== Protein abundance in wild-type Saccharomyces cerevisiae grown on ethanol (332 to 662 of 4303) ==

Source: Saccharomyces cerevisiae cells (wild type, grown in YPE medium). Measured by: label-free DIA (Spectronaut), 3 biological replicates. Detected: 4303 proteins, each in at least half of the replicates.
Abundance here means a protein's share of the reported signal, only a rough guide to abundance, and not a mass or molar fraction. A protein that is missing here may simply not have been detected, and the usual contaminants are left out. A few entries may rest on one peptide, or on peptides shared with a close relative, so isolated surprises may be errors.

gene	protein	abundance (%)
MPC54	Meiotic plaque component protein 54	0.053
ADE13	Adenylosuccinate lyase	0.053
COX8	Cytochrome c oxidase subunit 8, mitochondrial	0.052
MIR1	Mitochondrial phosphate carrier protein	0.052
SES1	Serine--tRNA ligase, cytoplasmic	0.052
CYS3	Cystathionine gamma-lyase	0.052
ATP3	ATP synthase subunit gamma, mitochondrial	0.052
TUB2	Tubulin beta chain	0.052
GUK1	Guanylate kinase	0.051
TUF1	Elongation factor Tu, mitochondrial	0.051
NPL3	Serine/arginine (SR)-type shuttling mRNA binding protein NPL3	0.051
GLN1	Glutamine synthetase	0.051
ACS1	Acetyl-coenzyme A synthetase 1	0.051
CYS4	Cystathionine beta-synthase	0.051
IDP1	Isocitrate dehydrogenase [NADP], mitochondrial	0.051
GPP1	Glycerol-1-phosphate phosphohydrolase 1	0.051
TIM11	ATP synthase subunit e, mitochondrial	0.051
YPR127W	Putative pyridoxal reductase	0.051
LSC2	Succinate--CoA ligase [ADP-forming] subunit beta, mitochondrial	0.05
SDH2	Succinate dehydrogenase [ubiquinone] iron-sulfur subunit, mitochondrial	0.05
ADO1	Adenosine kinase	0.05
RPL16A	Large ribosomal subunit protein uL13A	0.05
ERG10	Acetyl-CoA acetyltransferase	0.05
RPT2	26S proteasome regulatory subunit 4 homolog	0.05
ATP20	ATP synthase subunit g, mitochondrial	0.049
DPM1	Dolichol-phosphate mannosyltransferase	0.049
LYS12	Homoisocitrate dehydrogenase, mitochondrial	0.049
FUR1	Uracil phosphoribosyltransferase	0.048
BEM2	GTPase-activating protein BEM2/IPL2	0.048
PAB1	Polyadenylate-binding protein, cytoplasmic and nuclear	0.048
CAR2	Ornithine aminotransferase	0.047
VAS1	Valine--tRNA ligase, mitochondrial	0.047
ASN2	Asparagine synthetase [glutamine-hydrolyzing] 2	0.047
BCY1	cAMP-dependent protein kinase regulatory subunit	0.047
UIP4	ULP1-interacting protein 4	0.047
TUB1	Tubulin alpha-1 chain	0.047
ERG13	Hydroxymethylglutaryl-CoA synthase	0.047
DEF1	RNA polymerase II degradation factor 1	0.047
NDI1	Rotenone-insensitive NADH-ubiquinone oxidoreductase, mitochondrial	0.046
RPL42A/RPL42B	Large ribosomal subunit protein eL42A	0.046
SUB2	ATP-dependent RNA helicase SUB2	0.046
RPN2	26S proteasome regulatory subunit RPN2	0.046
ILV2	Acetolactate synthase catalytic subunit, mitochondrial	0.045
RPT5	26S proteasome regulatory subunit 6A	0.045
DED81	Asparagine--tRNA ligase, cytoplasmic	0.045
SBA1	Co-chaperone protein SBA1	0.045
HMF1	Protein HMF1	0.045
TIF3	Eukaryotic translation initiation factor 4B	0.045
YPT1	GTP-binding protein YPT1	0.045
NGG1	SAGA complex subunit NGG1	0.045
PST2	Protoplast secreted protein 2	0.044
GSF2	Glucose-signaling factor 2	0.044
STI1	Heat shock protein STI1	0.044
GET3	ATPase GET3	0.044
NOP56	Nucleolar protein 56	0.044
ARP2	Actin-related protein 2	0.044
ZUO1	Zuotin	0.044
LYS20	Homocitrate synthase, cytosolic isozyme	0.044
YOP1	Protein YOP1	0.043
FPR3	Peptidyl-prolyl cis-trans isomerase	0.043
KKQ8	Probable serine/threonine-protein kinase KKQ8	0.043
BFR1	Nuclear segregation protein BFR1	0.043
YRA1	RNA annealing protein YRA1	0.043
SRP101	Signal recognition particle receptor subunit alpha homolog	0.043
LSC1	Succinate--CoA ligase [ADP-forming] subunit alpha, mitochondrial	0.043
YNR021W	UPF0674 endoplasmic reticulum membrane protein YNR021W	0.043
RIP1	Cytochrome b-c1 complex subunit Rieske, mitochondrial	0.043
SHM1	Serine hydroxymethyltransferase, mitochondrial	0.042
GPH1	Glycogen phosphorylase	0.042
ABF2	ARS-binding factor 2, mitochondrial	0.042
MGE1	GrpE protein homolog, mitochondrial	0.042
PRO3	Pyrroline-5-carboxylate reductase	0.042
GUT2	Glycerol-3-phosphate dehydrogenase, mitochondrial	0.042
APA1	Protein APA1	0.042
MRPS28	Small ribosomal subunit protein uS15m	0.042
SOD2	Superoxide dismutase [Mn], mitochondrial	0.041
GCV3	Glycine cleavage system H protein, mitochondrial	0.041
VPS1	Vacuolar protein sorting-associated protein 1	0.041
ILV3	Dihydroxy-acid dehydratase, mitochondrial	0.041
HNT1	Adenosine 5'-monophosphoramidase HNT1	0.041
YPR1	Aldehyde reductase YPR1	0.041
PUT2	Delta-1-pyrroline-5-carboxylate dehydrogenase, mitochondrial	0.041
LYS9	Saccharopine dehydrogenase [NADP(+), L-glutamate-forming]	0.04
PHB1	Prohibitin-1	0.04
SNZ3/SNZ2	Probable pyridoxal 5'-phosphate synthase subunit SNZ3	0.04
RPL21A	Large ribosomal subunit protein eL21A	0.04
GRE3	NADPH-dependent aldose reductase GRE3	0.04
YDR109C	D-ribulokinase YDR109C	0.04
GDH2	NAD-specific glutamate dehydrogenase	0.039
GUA1	GMP synthase [glutamine-hydrolyzing]	0.039
ARA1	D-arabinose dehydrogenase [NAD(P)+] heavy chain	0.039
IMD3	Inosine-5'-monophosphate dehydrogenase 3	0.039
PRE10	Probable proteasome subunit alpha type-7	0.039
RPL33B	Large ribosomal subunit protein eL33B	0.039
BAT2	Branched-chain-amino-acid aminotransferase, cytosolic	0.039
MSC1	Meiotic sister chromatid recombination protein 1	0.039
SSA4	Heat shock protein SSA4	0.039
GTT1	Glutathione S-transferase 1	0.039
HCR1	Eukaryotic translation initiation factor 3 subunit J	0.038
PHO88	SRP-independent targeting protein 3	0.038
COX2	Cytochrome c oxidase subunit 2	0.038
YHR020W	Putative proline--tRNA ligase YHR020W	0.038
KGD2	Dihydrolipoyllysine-residue succinyltransferase component of 2-oxoglutarate dehydrogenase complex, mitochondrial	0.038
HXK1	Hexokinase-1	0.038
KAE1	tRNA N6-adenosine threonylcarbamoyltransferase	0.038
YET3	Endoplasmic reticulum transmembrane protein 3	0.037
KAP123	Importin subunit beta-4	0.037
CDC28	Cyclin-dependent kinase 1	0.037
GFA1	Glutamine--fructose-6-phosphate aminotransferase [isomerizing]	0.037
MLC1	Myosin light chain 1	0.037
ARO4	Phospho-2-dehydro-3-deoxyheptonate aldolase, tyrosine-inhibited	0.037
RVS161	Reduced viability upon starvation protein 161	0.037
HPT1	Hypoxanthine-guanine phosphoribosyltransferase	0.037
ADE17	Bifunctional purine biosynthesis protein ADE17	0.036
NHP6A	Non-histone chromosomal protein 6A	0.036
YNK1	Nucleoside diphosphate kinase	0.036
COX12	Cytochrome c oxidase subunit 12, mitochondrial	0.036
RIB3	3,4-dihydroxy-2-butanone 4-phosphate synthase	0.036
FRD1	Fumarate reductase 1	0.036
CUE5	Ubiquitin-binding protein CUE5	0.036
CYB5	Cytochrome b5	0.036
RAD2	DNA repair protein RAD2	0.036
YPL225W	Protein PBDC1 homolog	0.036
ATP18	ATP synthase subunit J, mitochondrial	0.036
QCR7	Cytochrome b-c1 complex subunit 7, mitochondrial	0.035
GCN1	eIF-2-alpha kinase activator GCN1	0.035
THR1	Homoserine kinase	0.035
RPN8	26S proteasome regulatory subunit RPN8	0.035
RPS29A	Small ribosomal subunit protein uS14A	0.035
TIF4631	Eukaryotic initiation factor 4F subunit p150	0.035
COP1	Coatomer subunit alpha	0.035
MUM3	Protein MUM3	0.035
ADY2	Accumulation of dyads protein 2	0.035
THS1	Threonine--tRNA ligase, cytoplasmic	0.035
PHB2	Prohibitin-2	0.034
MEI4	Meiosis-specific protein MEI4	0.034
NPC2	Phosphatidylglycerol/phosphatidylinositol transfer protein	0.034
YDJ1	Mitochondrial protein import protein MAS5	0.034
NDE1	External NADH-ubiquinone oxidoreductase 1, mitochondrial	0.034
HTS1	Histidine--tRNA ligase, mitochondrial	0.034
LYS21	Homocitrate synthase, mitochondrial	0.034
ISD11	Protein ISD11	0.034
DUN1	DNA damage response protein kinase DUN1	0.034
DCS1	m7GpppX diphosphatase	0.034
NUP192	Nucleoporin NUP192	0.034
ADE6	Phosphoribosylformylglycinamidine synthase	0.034
DAK1	Dihydroxyacetone kinase 1	0.033
EMI2	Putative glucokinase-2	0.033
APE1	Vacuolar aminopeptidase 1	0.033
MDM38	Mitochondrial distribution and morphology protein 38	0.033
GLC7	Serine/threonine-protein phosphatase PP1-2	0.033
YOR131C	Uncharacterized hydrolase YOR131C	0.033
SFC1	Succinate/fumarate mitochondrial transporter	0.033
RPN3	26S proteasome regulatory subunit RPN3	0.033
ILS1	Isoleucine--tRNA ligase, cytoplasmic	0.033
CCT8	T-complex protein 1 subunit theta	0.032
BBC1	Myosin tail region-interacting protein MTI1	0.032
NSR1	Nuclear localization sequence-binding protein	0.032
GCV1	Aminomethyltransferase, mitochondrial	0.032
ERG24	Delta(14)-sterol reductase ERG24	0.032
EFR3	Protein EFR3	0.032
CCT3	T-complex protein 1 subunit gamma	0.032
GLR1	Glutathione reductase	0.032
CDC33	Eukaryotic translation initiation factor 4E	0.032
TYS1	Tyrosine--tRNA ligase, cytoplasmic	0.032
CPR3	Peptidyl-prolyl cis-trans isomerase C, mitochondrial	0.032
SER1	Phosphoserine aminotransferase	0.032
YNL247W	Cysteine--tRNA ligase	0.032
PDC5	Pyruvate decarboxylase isozyme 2	0.032
GVP36	Protein GVP36	0.032
ARO10	Transaminated amino acid decarboxylase	0.031
ADE12	Adenylosuccinate synthetase	0.031
MGA1	Protein MGA1	0.031
TRX3	Thioredoxin-3, mitochondrial	0.031
SWH1	Oxysterol-binding protein homolog 1	0.031
CTR1	Copper transport protein CTR1	0.031
PCL10	PHO85 cyclin-10	0.031
RTC3	Restriction of telomere capping protein 3	0.031
MDH3	Malate dehydrogenase, peroxisomal	0.03
CYC1	Cytochrome c isoform 1	0.03
CLU1	Clustered mitochondria protein 1	0.03
RPL36A	Large ribosomal subunit protein eL36A	0.03
COX9	Cytochrome c oxidase subunit 9, mitochondrial	0.03
LEU1	3-isopropylmalate dehydratase	0.03
TMA7	Translation machinery-associated protein 7	0.03
YNL134C	Uncharacterized protein YNL134C	0.03
ARC35	Actin-related protein 2/3 complex subunit 2	0.03
PHO11/PHO12	Acid phosphatase PHO11	0.03
AIM9	Altered inheritance of mitochondria protein 9, mitochondrial	0.03
ADE1	Phosphoribosylaminoimidazole-succinocarboxamide synthase	0.03
YDL124W	NADPH-dependent alpha-keto amide reductase	0.03
HEM14	Protoporphyrinogen oxidase	0.03
GCD11	Eukaryotic translation initiation factor 2 subunit gamma	0.03
TOM70	Mitochondrial import receptor subunit TOM70	0.029
HOM2	Aspartate-semialdehyde dehydrogenase	0.029
YMR315W	Uncharacterized protein YMR315W	0.029
UGA1	4-aminobutyrate aminotransferase	0.029
APE2	Aminopeptidase 2, mitochondrial	0.029
GLN4	Glutamine--tRNA ligase	0.029
PCS60	Oxalate--CoA ligase	0.029
RPN6	26S proteasome regulatory subunit RPN6	0.029
TIF35	Eukaryotic translation initiation factor 3 subunit G	0.029
ARO3	Phospho-2-dehydro-3-deoxyheptonate aldolase, phenylalanine-inhibited	0.029
BNI5	Bud neck protein 5	0.029
ATR1	Aminotriazole resistance protein	0.029
MAM33	Mitochondrial acidic protein MAM33	0.029
YBR085C-A	Uncharacterized protein YBR085C-A	0.029
NIP1	Eukaryotic translation initiation factor 3 subunit C	0.029
ADE16	Bifunctional purine biosynthesis protein ADE16	0.028
UTR1	NAD(+) kinase	0.028
NEW1	[NU+] prion formation protein 1	0.028
YPT31	GTP-binding protein YPT31/YPT8	0.028
CBF5	H/ACA ribonucleoprotein complex subunit CBF5	0.028
YNR034W-A	Uncharacterized protein YNR034W-A	0.028
CPR6	Peptidyl-prolyl cis-trans isomerase CPR6	0.028
FUN12	Eukaryotic translation initiation factor 5B	0.028
CCT4	T-complex protein 1 subunit delta	0.028
PRE7	Proteasome subunit beta type-6	0.028
CIS3	Cell wall mannoprotein CIS3	0.028
WRS1	Tryptophan--tRNA ligase, cytoplasmic	0.028
RPN1	26S proteasome regulatory subunit RPN1	0.028
VTC2	Vacuolar transporter chaperone complex subunit 2	0.028
YGR130C	Uncharacterized protein YGR130C	0.028
VTC3	Vacuolar transporter chaperone 3 complex subunit 3	0.028
TIF5	Eukaryotic translation initiation factor 5	0.028
DED1	ATP-dependent RNA helicase DED1	0.028
DPH5	Diphthine methyl ester synthase	0.027
ARB1	ABC transporter ATP-binding protein ARB1	0.027
DHH1	ATP-dependent RNA helicase DHH1	0.027
ASN1	Asparagine synthetase [glutamine-hydrolyzing] 1	0.027
ARO2	Chorismate synthase ARO2	0.027
NOP58	Nucleolar protein 58	0.027
FRS2	Phenylalanine--tRNA ligase alpha subunit	0.027
FMP16	Protein FMP16, mitochondrial	0.027
RET2	Coatomer subunit delta	0.027
ERV14	ER-derived vesicles protein ERV14	0.027
SUP35	Eukaryotic peptide chain release factor GTP-binding subunit	0.027
RPN5	26S proteasome regulatory subunit RPN5	0.027
FMP41	Oxaloacetate tautomerase FMP41, mitochondrial	0.027
ATP15	ATP synthase subunit epsilon, mitochondrial	0.027
LAP3	Cysteine proteinase 1, mitochondrial	0.026
GRX2	Glutaredoxin-2	0.026
FOL2	GTP cyclohydrolase 1	0.026
TIM8	Mitochondrial import inner membrane translocase subunit TIM8	0.026
PDC6	Pyruvate decarboxylase isozyme 3	0.026
GLC3	1,4-alpha-glucan-branching enzyme	0.026
YBR053C	Uncharacterized protein YBR053C	0.026
YLR126C	Putative glutamine amidotransferase YLR126C	0.026
TRR1	Thioredoxin reductase 1	0.026
SRV2	Adenylyl cyclase-associated protein	0.026
SEC23	Protein transport protein SEC23	0.026
OLE1	Acyl-CoA desaturase 1	0.026
VTC4	Vacuolar transporter chaperone complex subunit 4	0.026
NAM9	Small ribosomal subunit protein uS4m	0.026
TRP2	Anthranilate synthase component 1	0.026
PMI40	Mannose-6-phosphate isomerase	0.026
HMO1	High mobility group protein 1	0.026
RPT3	26S proteasome regulatory subunit 6B homolog	0.026
ILV6	Acetolactate synthase small subunit, mitochondrial	0.026
MYO5	Myosin-5	0.026
PRE5	Proteasome subunit alpha type-6	0.026
HRI1	Protein HRI1	0.026
RPL37A	Large ribosomal subunit protein eL37A	0.026
RKI1	Ribose-5-phosphate isomerase	0.026
AMS1	Alpha-mannosidase	0.026
CLC1	Clathrin light chain	0.026
MES1	Methionine--tRNA ligase, cytoplasmic	0.025
ACP1	Acyl carrier protein, mitochondrial	0.025
HIS4	Histidine biosynthesis trifunctional protein	0.025
UBC4	Ubiquitin-conjugating enzyme E2 4	0.025
NSP1	Nucleoporin NSP1	0.025
RPS14B	Small ribosomal subunit protein uS11B	0.025
VMA13	V-type proton ATPase subunit H	0.025
CBR1	NADH-cytochrome b5 reductase 1	0.025
EDE1	EH domain-containing and endocytosis protein 1	0.025
PNC1	Nicotinamidase	0.025
CDC39	General negative regulator of transcription subunit 1	0.025
RPC40	DNA-directed RNA polymerases I and III subunit RPAC1	0.025
HXT5	Probable glucose transporter HXT5	0.025
MIC27	MICOS complex subunit MIC27	0.025
YER156C	MYG1 protein YER156C	0.025
TRP5	Tryptophan synthase	0.025
MCK1	Protein kinase MCK1	0.025
GDI1	Rab GDP-dissociation inhibitor	0.024
PAA1	Polyamine N-acetyltransferase 1	0.024
YMR226C	NADP-dependent 3-hydroxy acid dehydrogenase	0.024
AIM41	Altered inheritance of mitochondria protein 41, mitochondrial	0.024
ALO1	D-arabinono-1,4-lactone oxidase	0.024
PRE8	Proteasome subunit alpha type-2	0.024
RIM1	Single-stranded DNA-binding protein RIM1, mitochondrial	0.024
SDH8	Succinate dehydrogenase assembly factor 4, mitochondrial	0.024
PUP2	Proteasome subunit alpha type-5	0.024
UBC1	Ubiquitin-conjugating enzyme E2 1	0.024
THO1	Protein THO1	0.024
VMA6	V-type proton ATPase subunit d	0.024
DRS1	ATP-dependent RNA helicase DRS1	0.024
SFM1	Protein arginine N-methyltransferase SFM1	0.024
ADE2	Phosphoribosylaminoimidazole carboxylase	0.024
YKR018C	IML2-like protein YKR018C	0.024
DYS1	Deoxyhypusine synthase	0.024
YMR027W	Damage-control phosphatase YMR027W	0.024
TIM50	Mitochondrial import inner membrane translocase subunit TIM50	0.024
SRP1	Importin subunit alpha	0.024
UBC5	Ubiquitin-conjugating enzyme E2-16 kDa	0.024
PRE6	Proteasome subunit alpha type-4	0.023
CRP1	Cruciform DNA-recognizing protein 1	0.023
FAA1	Long-chain-fatty-acid--CoA ligase 1	0.023
CPA2	Carbamoyl phosphate synthase arginine-specific large chain	0.023
BNA6	Nicotinate-nucleotide pyrophosphorylase [carboxylating]	0.023
VMA5	V-type proton ATPase subunit C	0.023
CYB2	L-lactate dehydrogenase (cytochrome)	0.023
PRO2	Gamma-glutamyl phosphate reductase	0.023
SPT16	FACT complex subunit SPT16	0.023
RPG1	Eukaryotic translation initiation factor 3 subunit A	0.023
YAT1	Putative mitochondrial carnitine O-acetyltransferase	0.023
AHA1	Hsp90 co-chaperone AHA1	0.023
NHP6B	Non-histone chromosomal protein 6B	0.023
IDI1	Isopentenyl-diphosphate delta-isomerase	0.023
PRE9	Proteasome subunit alpha type-3	0.023
CDC3	Cell division control protein 3	0.023
CPS1	Carboxypeptidase S	0.023
QCR10	Cytochrome b-c1 complex subunit 10, mitochondrial	0.022
RAD50	DNA repair protein RAD50	0.022
SYP1	Suppressor of yeast profilin deletion	0.022
ATG44	Mitofissin	0.022
CDC37	Hsp90 co-chaperone Cdc37	0.022
ARP3	Actin-related protein 3	0.022
TMA20	Translation machinery-associated protein 20	0.022
RPT1	26S proteasome regulatory subunit 7 homolog	0.022
PDX1	Pyruvate dehydrogenase complex protein X component, mitochondrial	0.022
ERG2	C-8 sterol isomerase ERG2	0.022